**PSMD9 – 26S proteasome non-ATPase regulatory subunit 9 in Equus caballus**

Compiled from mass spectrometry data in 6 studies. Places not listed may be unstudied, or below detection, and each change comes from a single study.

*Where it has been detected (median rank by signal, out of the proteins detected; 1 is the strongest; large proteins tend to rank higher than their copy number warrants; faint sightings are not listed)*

left atrium [rank 800 of 2800 (2 studies, 540 to 1100)]
left ventricle [rank 850 of 2700 (1 study)]
right atrium [rank 1000 of 3000 (1 study)]
articular cartilage [rank 1000 of 3000 (1 study)]
myofibroblasts [rank 1300 of 3200 (1 study)]
superficial digital flexor tendon [rank 1600 of 4600 (1 study)]
common digital extensor tendon [rank 1600 of 3800 (1 study)]
deep digital flexor tendon [rank 1800 of 3900 (1 study)]
endometrium [rank 1400 of 2000 (1 study)]